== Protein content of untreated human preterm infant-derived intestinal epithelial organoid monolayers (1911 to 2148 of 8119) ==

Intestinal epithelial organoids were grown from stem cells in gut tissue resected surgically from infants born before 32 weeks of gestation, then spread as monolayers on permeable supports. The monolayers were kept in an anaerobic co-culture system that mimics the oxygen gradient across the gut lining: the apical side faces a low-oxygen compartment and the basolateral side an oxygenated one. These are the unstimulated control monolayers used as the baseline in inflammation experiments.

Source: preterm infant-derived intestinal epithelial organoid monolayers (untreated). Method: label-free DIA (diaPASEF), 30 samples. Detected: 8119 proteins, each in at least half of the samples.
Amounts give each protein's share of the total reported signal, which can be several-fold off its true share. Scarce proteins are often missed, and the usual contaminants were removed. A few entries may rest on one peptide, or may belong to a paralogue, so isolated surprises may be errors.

1911. TMEM97 – Sigma intracellular receptor 2 | 85 ppm
1912. MGAT1 – Alpha-1,3-mannosyl-glycoprotein 2-beta-N-acetylglucosaminyltransferase | 85 ppm
1913. SNRNP70 – U1 small nuclear ribonucleoprotein 70 kDa | 85 ppm
1914. ERBIN – Erbin | 85 ppm
1915. CBR4 – 3-oxoacyl-[acyl-carrier-protein] reductase | 85 ppm
1916. AGFG1 – Arf-GAP domain and FG repeat-containing protein 1 | 85 ppm
1917. DIAPH1 – Protein diaphanous homolog 1 | 85 ppm
1918. HGSNAT – Heparan-alpha-glucosaminide N-acetyltransferase | 85 ppm
1919. MRPL19 – Large ribosomal subunit protein bL19m | 85 ppm
1920. ASCC3 – Activating signal cointegrator 1 complex subunit 3 | 85 ppm
1921. MRPS35 – Small ribosomal subunit protein mS35 | 85 ppm
1922. AGRN – Agrin | 84 ppm
1923. EFTUD2 – 116 kDa U5 small nuclear ribonucleoprotein component | 84 ppm
1924. GOLM1 – Golgi membrane protein 1 | 84 ppm
1925. NPC1 – NPC intracellular cholesterol transporter 1 | 84 ppm
1926. SF3B6 – Splicing factor 3B subunit 6 | 84 ppm
1927. PDZK1 – Na(+)/H(+) exchange regulatory cofactor NHE-RF3 | 84 ppm
1928. H1-4 – Histone H1.4 | 84 ppm
1929. XPO4 – Exportin-4 | 84 ppm
1930. CAMSAP3 – Calmodulin-regulated spectrin-associated protein 3 | 84 ppm
1931. NDUFC2 – NADH dehydrogenase [ubiquinone] 1 subunit C2 | 84 ppm
1932. MACF1 – Microtubule-actin cross-linking factor 1, isoforms 1/2/3/4/5 | 84 ppm
1933. HID1 – Protein HID1 | 84 ppm
1934. GNAI1 – Guanine nucleotide-binding protein G(i) subunit alpha-1 | 84 ppm
1935. RHBDD2 – Rhomboid domain-containing protein 2 | 84 ppm
1936. REG4 – Regenerating islet-derived protein 4 | 84 ppm
1937. RNF128 – E3 ubiquitin-protein ligase RNF128 | 84 ppm
1938. CARS2 – Probable cysteine--tRNA ligase, mitochondrial | 84 ppm
1939. STARD3 – StAR-related lipid transfer protein 3 | 83 ppm
1940. NEDD4L – E3 ubiquitin-protein ligase NEDD4-like | 83 ppm
1941. POFUT1 – GDP-fucose protein O-fucosyltransferase 1 | 83 ppm
1942. RETREG3 – Reticulophagy regulator 3 | 83 ppm
1943. ACE – Angiotensin-converting enzyme | 83 ppm
1944. RO60 – RNA-binding protein RO60 | 83 ppm
1945. TRPM4 – Transient receptor potential cation channel subfamily M member 4 | 83 ppm
1946. LRSAM1 – E3 ubiquitin-protein ligase LRSAM1 | 83 ppm
1947. SIPA1 – Signal-induced proliferation-associated protein 1 | 83 ppm, seen in 21 of 30
1948. ANP32E – Acidic leucine-rich nuclear phosphoprotein 32 family member E | 83 ppm
1949. DDB2 – DNA damage-binding protein 2 | 83 ppm
1950. TLK2 – Serine/threonine-protein kinase tousled-like 2 | 83 ppm
1951. NELFE – Negative elongation factor E | 83 ppm
1952. DAP3 – Small ribosomal subunit protein mS29 | 83 ppm
1953. NUMB – Protein numb homolog | 83 ppm
1954. ELOC – Elongin-C | 83 ppm
1955. SRP68 – Signal recognition particle subunit SRP68 | 82 ppm
1956. NAA15 – N-alpha-acetyltransferase 15, NatA auxiliary subunit | 82 ppm
1957. PRR15L – Proline-rich protein 15-like protein | 82 ppm
1958. PREB – Guanine nucleotide-exchange factor SEC12 | 82 ppm
1959. CPNE1 – Copine-1 | 82 ppm
1960. MRPS24 – Small ribosomal subunit protein uS3m | 82 ppm
1961. ATP6V1H – V-type proton ATPase subunit H | 82 ppm
1962. TBL2 – Transducin beta-like protein 2 | 82 ppm
1963. MACC1 – Metastasis-associated in colon cancer protein 1 | 82 ppm
1964. DHRS3 – Short-chain dehydrogenase/reductase 3 | 82 ppm
1965. EIF3J – Eukaryotic translation initiation factor 3 subunit J | 82 ppm
1966. CPSF6 – Cleavage and polyadenylation specificity factor subunit 6 | 82 ppm
1967. FAM83G – Protein FAM83G | 81 ppm
1968. CZIB – CXXC motif containing zinc binding protein | 81 ppm
1969. RAB33B – Ras-related protein Rab-33B | 81 ppm
1970. IPO7 – Importin-7 | 81 ppm
1971. GBF1 – Golgi-specific brefeldin A-resistance guanine nucleotide exchange factor 1 | 81 ppm
1972. GFM1 – Elongation factor G, mitochondrial | 81 ppm
1973. ATP13A1 – Endoplasmic reticulum transmembrane helix translocase | 81 ppm
1974. GALNT2 – Polypeptide N-acetylgalactosaminyltransferase 2 | 81 ppm
1975. PLCD3 – 1-phosphatidylinositol 4,5-bisphosphate phosphodiesterase delta-3 | 81 ppm
1976. ABCF1 – ATP-binding cassette sub-family F member 1 | 81 ppm
1977. NDUFV3 – NADH dehydrogenase [ubiquinone] flavoprotein 3, mitochondrial | 81 ppm
1978. PNKD – Probable thioesterase PNKD | 81 ppm
1979. PDPR – Pyruvate dehydrogenase phosphatase regulatory subunit, mitochondrial | 81 ppm
1980. NUDC – Nuclear migration protein nudC | 81 ppm
1981. CDC42BPB – Serine/threonine-protein kinase MRCK beta | 81 ppm
1982. WDFY1 – WD repeat and FYVE domain-containing protein 1 | 81 ppm
1983. AAAS – Aladin | 81 ppm
1984. SMPD3 – Sphingomyelin phosphodiesterase 3 | 81 ppm
1985. GLCE – D-glucuronyl C5-epimerase | 81 ppm
1986. TSG101 – Tumor susceptibility gene 101 protein | 81 ppm
1987. TSFM – Elongation factor Ts, mitochondrial | 81 ppm
1988. ARHGAP27 – Rho GTPase-activating protein 27 | 81 ppm
1989. RAB4A – Ras-related protein Rab-4A | 81 ppm
1990. MACROH2A2 – Core histone macro-H2A.2 | 80 ppm
1991. ATP8B1 – Phospholipid-transporting ATPase IC | 80 ppm
1992. PHKA1 – Phosphorylase b kinase regulatory subunit alpha, skeletal muscle isoform | 80 ppm
1993. HMOX1 – Heme oxygenase 1 | 80 ppm
1994. NDUFAF3 – NADH dehydrogenase [ubiquinone] 1 alpha subcomplex assembly factor 3 | 80 ppm
1995. ZYX – Zyxin | 80 ppm
1996. YBX2 – Y-box-binding protein 2 | 80 ppm
1997. L2HGDH – L-2-hydroxyglutarate dehydrogenase, mitochondrial | 80 ppm
1998. FECH – Ferrochelatase, mitochondrial | 80 ppm
1999. SRR – Serine racemase | 80 ppm
2000. CTBP1 – C-terminal-binding protein 1 | 80 ppm
2001. SLC2A5 – Solute carrier family 2, facilitated glucose transporter member 5 | 80 ppm
2002. FRK – Tyrosine-protein kinase FRK | 80 ppm
2003. ADI1 – Acireductone dioxygenase | 80 ppm
2004. DHRS13 – Dehydrogenase/reductase SDR family member 13 | 80 ppm
2005. LDAH – Lipid droplet-associated hydrolase | 80 ppm
2006. PRKCE – Protein kinase C epsilon type | 80 ppm
2007. QDPR – Dihydropteridine reductase | 80 ppm
2008. TOR1AIP1 – Torsin-1A-interacting protein 1 | 80 ppm
2009. MRPS27 – Small ribosomal subunit protein mS27 | 79 ppm
2010. SRPRB – Signal recognition particle receptor subunit beta | 79 ppm
2011. SF1 – Splicing factor 1 | 79 ppm
2012. PLPBP – Pyridoxal phosphate homeostasis protein | 79 ppm
2013. PLIN2 – Perilipin-2 | 79 ppm
2014. GGT1 – Glutathione hydrolase 1 proenzyme | 79 ppm
2015. SNTB1 – Beta-1-syntrophin | 79 ppm
2016. MAP2K2 – Dual specificity mitogen-activated protein kinase kinase 2 | 79 ppm
2017. MTCH1 – Mitochondrial carrier homolog 1 | 79 ppm
2018. TAOK3 – Serine/threonine-protein kinase TAO3 | 79 ppm
2019. MRPS10 – Small ribosomal subunit protein uS10m | 79 ppm
2020. HEBP2 – Heme-binding protein 2 | 79 ppm
2021. PIK3C2B – Phosphatidylinositol 4-phosphate 3-kinase C2 domain-containing subunit beta | 79 ppm
2022. SRP54 – Signal recognition particle subunit SRP54 | 79 ppm
2023. LACTB2 – Endoribonuclease LACTB2 | 79 ppm
2024. MRPS11 – Small ribosomal subunit protein uS11m | 78 ppm
2025. SRSF10 – Serine/arginine-rich splicing factor 10 | 78 ppm
2026. YIPF3 – Protein YIPF3 | 78 ppm
2027. LAMTOR2 – Ragulator complex protein LAMTOR2 | 78 ppm
2028. YIF1A – Protein YIF1A | 78 ppm
2029. SHROOM3 – Protein Shroom3 | 78 ppm
2030. RTCA – RNA 3'-terminal phosphate cyclase | 78 ppm
2031. NME3 – Nucleoside diphosphate kinase 3 | 78 ppm
2032. CCAR1 – Cell division cycle and apoptosis regulator protein 1 | 78 ppm
2033. MRPS2 – Small ribosomal subunit protein uS2m | 78 ppm
2034. PPP6C – Serine/threonine-protein phosphatase 6 catalytic subunit | 78 ppm
2035. FUCA2 – Plasma alpha-L-fucosidase | 78 ppm
2036. AKR1C2 – Aldo-keto reductase family 1 member C2 | 78 ppm
2037. WARS1 – Tryptophan--tRNA ligase, cytoplasmic | 78 ppm
2038. SH3GLB1 – Endophilin-B1 | 77 ppm
2039. MTX2 – Metaxin-2 | 77 ppm
2040. PCDH1 – Protocadherin-1 | 77 ppm
2041. OSBPL9 – Oxysterol-binding protein-related protein 9 | 77 ppm
2042. AHCYL2 – Adenosylhomocysteinase 3 | 77 ppm
2043. AUH – Methylglutaconyl-CoA hydratase, mitochondrial | 77 ppm
2044. VARS1 – Valine--tRNA ligase | 77 ppm
2045. KIAA0319L – Dyslexia-associated protein KIAA0319-like protein | 77 ppm
2046. UBE2K – Ubiquitin-conjugating enzyme E2 K | 77 ppm
2047. SCARB1 – Scavenger receptor class B member 1 | 77 ppm
2048. SYNPO – Synaptopodin | 77 ppm
2049. PBXIP1 – Pre-B-cell leukemia transcription factor-interacting protein 1 | 77 ppm
2050. RMDN3 – Regulator of microtubule dynamics protein 3 | 77 ppm
2051. TMEM181 – Transmembrane protein 181 | 77 ppm
2052. ABHD12 – Lysophosphatidylserine lipase ABHD12 | 77 ppm
2053. GADD45GIP1 – Large ribosomal subunit protein mL64 | 77 ppm
2054. TP53I3 – Quinone oxidoreductase PIG3 | 77 ppm
2055. PYCR2 – Pyrroline-5-carboxylate reductase 2 | 77 ppm
2056. LRRC19 – Leucine-rich repeat-containing protein 19 | 77 ppm
2057. HGS – Hepatocyte growth factor-regulated tyrosine kinase substrate | 77 ppm
2058. GSDMB – Gasdermin-B | 77 ppm
2059. DNM1L – Dynamin-1-like protein | 76 ppm
2060. TEX264 – Testis-expressed protein 264 | 76 ppm
2061. ARHGEF16 – Rho guanine nucleotide exchange factor 16 | 76 ppm
2062. PARP1 – Poly [ADP-ribose] polymerase 1 | 76 ppm
2063. PTRH2 – Peptidyl-tRNA hydrolase 2, mitochondrial | 76 ppm
2064. TLN2 – Talin-2 | 76 ppm
2065. APOOL – MICOS complex subunit MIC27 | 76 ppm
2066. TSPAN3 – Tetraspanin-3 | 76 ppm
2067. REEP3 – Receptor expression-enhancing protein 3 | 76 ppm
2068. COG1 – Conserved oligomeric Golgi complex subunit 1 | 76 ppm
2069. AGK – Acylglycerol kinase, mitochondrial | 76 ppm
2070. RRAS2 – Ras-related protein R-Ras2 | 76 ppm
2071. AP3M1 – AP-3 complex subunit mu-1 | 76 ppm
2072. ROCK1 – Rho-associated protein kinase 1 | 76 ppm
2073. EDC4 – Enhancer of mRNA-decapping protein 4 | 76 ppm
2074. AHSA1 – Activator of 90 kDa heat shock protein ATPase homolog 1 | 76 ppm
2075. MGAT3 – Beta-1,4-mannosyl-glycoprotein 4-beta-N-acetylglucosaminyltransferase | 76 ppm
2076. XDH – Xanthine dehydrogenase/oxidase | 76 ppm
2077. UCHL5 – Ubiquitin carboxyl-terminal hydrolase isozyme L5 | 76 ppm
2078. MRPL22 – Large ribosomal subunit protein uL22m | 76 ppm
2079. YIPF5 – Protein YIPF5 | 76 ppm
2080. IGFBP2 – Insulin-like growth factor-binding protein 2 | 76 ppm
2081. PRPF40A – Pre-mRNA-processing factor 40 homolog A | 75 ppm
2082. TPR – Nucleoprotein TPR | 75 ppm
2083. PNCK – Calcium/calmodulin-dependent protein kinase type 1B | 75 ppm
2084. ATOX1 – Copper transport protein ATOX1 | 75 ppm
2085. LGALS9 – Galectin-9 | 75 ppm
2086. NUP155 – Nuclear pore complex protein Nup155 | 75 ppm
2087. CLIP2 – CAP-Gly domain-containing linker protein 2 | 75 ppm
2088. MAT2A – S-adenosylmethionine synthase isoform type-2 | 75 ppm
2089. LPCAT2 – Lysophosphatidylcholine acyltransferase 2 | 75 ppm
2090. CNNM4 – Metal transporter CNNM4 | 75 ppm
2091. MCM4 – DNA replication licensing factor MCM4 | 75 ppm
2092. PRKAG1 – 5'-AMP-activated protein kinase subunit gamma-1 | 75 ppm
2093. MRPS26 – Small ribosomal subunit protein mS26 | 75 ppm
2094. PCMT1 – Protein-L-isoaspartate(D-aspartate) O-methyltransferase | 75 ppm
2095. ATAD1 – Outer mitochondrial transmembrane helix translocase | 75 ppm
2096. DDX46 – Probable ATP-dependent RNA helicase DDX46 | 75 ppm
2097. ARMCX3 – Armadillo repeat-containing X-linked protein 3 | 75 ppm
2098. MRPL39 – Large ribosomal subunit protein mL39 | 75 ppm
2099. PHF5A – PHD finger-like domain-containing protein 5A | 75 ppm
2100. TSPAN13 – Tetraspanin-13 | 75 ppm
2101. PARD6B – Partitioning defective 6 homolog beta | 75 ppm
2102. TRAPPC3 – Trafficking protein particle complex subunit 3 | 74 ppm
2103. GMPPB – Mannose-1-phosphate guanylyltransferase catalytic subunit beta | 74 ppm
2104. NHERF4 – Na(+)/H(+) exchange regulatory cofactor NHE-RF4 | 74 ppm
2105. HINT3 – Adenosine 5'-monophosphoramidase HINT3 | 74 ppm
2106. EIF1AX – Eukaryotic translation initiation factor 1A, X-chromosomal | 74 ppm
2107. AAK1 – AP2-associated protein kinase 1 | 74 ppm
2108. NDUFS4 – NADH dehydrogenase [ubiquinone] iron-sulfur protein 4, mitochondrial | 74 ppm
2109. MRPL48 – Large ribosomal subunit protein mL48 | 74 ppm
2110. TMT1A – Thiol S-methyltransferase TMT1A | 74 ppm
2111. CA4 – Carbonic anhydrase 4 | 74 ppm
2112. RAB8B – Ras-related protein Rab-8B | 74 ppm
2113. ADAM15 – Disintegrin and metalloproteinase domain-containing protein 15 | 74 ppm
2114. MOB1A/MOB1B – MOB kinase activator 1A | 74 ppm
2115. NDUFS6 – NADH dehydrogenase [ubiquinone] iron-sulfur protein 6, mitochondrial | 74 ppm
2116. RBM12 – RNA-binding protein 12 | 74 ppm
2117. NEU1 – Sialidase-1 | 74 ppm
2118. STIM1 – Stromal interaction molecule 1 | 73 ppm
2119. EPS15L1 – Epidermal growth factor receptor substrate 15-like 1 | 73 ppm
2120. MRPL15 – Large ribosomal subunit protein uL15m | 73 ppm
2121. KPNA3 – Importin subunit alpha-4 | 73 ppm
2122. SUPT6H – Transcription elongation factor SPT6 | 73 ppm
2123. NME1 – Nucleoside diphosphate kinase A | 73 ppm
2124. SMAP1 – Stromal membrane-associated protein 1 | 73 ppm
2125. ADGRG7 – Adhesion G-protein coupled receptor G7 | 73 ppm
2126. SF3B4 – Splicing factor 3B subunit 4 | 73 ppm
2127. NDUFB8 – NADH dehydrogenase [ubiquinone] 1 beta subcomplex subunit 8, mitochondrial | 73 ppm
2128. ARFGAP2 – ADP-ribosylation factor GTPase-activating protein 2 | 73 ppm
2129. ENPP4 – Bis(5'-adenosyl)-triphosphatase ENPP4 | 73 ppm
2130. PMPCA – Mitochondrial-processing peptidase subunit alpha | 73 ppm
2131. MRPS9 – Small ribosomal subunit protein uS9m | 73 ppm
2132. MRPL12 – Large ribosomal subunit protein bL12m | 73 ppm
2133. GAK – Cyclin-G-associated kinase | 73 ppm
2134. SDHD – Succinate dehydrogenase [ubiquinone] cytochrome b small subunit, mitochondrial | 73 ppm
2135. FMO5 – Flavin-containing monooxygenase 5 | 72 ppm
2136. PBRM1 – Protein polybromo-1 | 72 ppm
2137. SMURF1 – E3 ubiquitin-protein ligase SMURF1 | 72 ppm, seen in 29 of 30
2138. IPO5 – Importin-5 | 72 ppm
2139. PGM2 – Phosphopentomutase | 72 ppm
2140. MRPL38 – Large ribosomal subunit protein mL38 | 72 ppm
2141. STAT3 – Signal transducer and activator of transcription 3 | 72 ppm
2142. UBQLN2 – Ubiquilin-2 | 72 ppm
2143. MRPL37 – Large ribosomal subunit protein mL37 | 72 ppm
2144. TMEM238 – Transmembrane protein 238 | 72 ppm
2145. BPNT2 – Golgi-resident adenosine 3',5'-bisphosphate 3'-phosphatase | 72 ppm
2146. PYCR1 – Pyrroline-5-carboxylate reductase 1, mitochondrial | 72 ppm
2147. PDE12 – 2',5'-phosphodiesterase 12 | 72 ppm
2148. FGD4 – FYVE, RhoGEF and PH domain-containing protein 4 | 72 ppm